## Human cytomegalovirus UL146 (Chemokine vCXCL1)

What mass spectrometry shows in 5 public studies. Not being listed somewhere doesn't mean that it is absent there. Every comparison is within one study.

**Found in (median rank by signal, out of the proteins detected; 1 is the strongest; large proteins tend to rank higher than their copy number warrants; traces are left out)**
- HFFF-TERT fibroblasts (Homo sapiens with Human betaherpesvirus 5)	rank 2000 of 7800 (1 study)
- HFFF-TERT fibroblasts (Homo sapiens with human cytomegalovirus)	rank 2400 of 5800 (1 study)
- HFFF2 cells (Homo sapiens with Human betaherpesvirus 5)	rank 3500 of 6800 (1 study)

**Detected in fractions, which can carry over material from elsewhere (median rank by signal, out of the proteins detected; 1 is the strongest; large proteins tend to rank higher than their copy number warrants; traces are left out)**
- virions (Human betaherpesvirus 5 with Homo sapiens)	rank 280 of 1800 (1 study)
- HF-TERT fibroblasts, cell surface (Homo sapiens with human cytomegalovirus)	rank 400 of 1700 (1 study)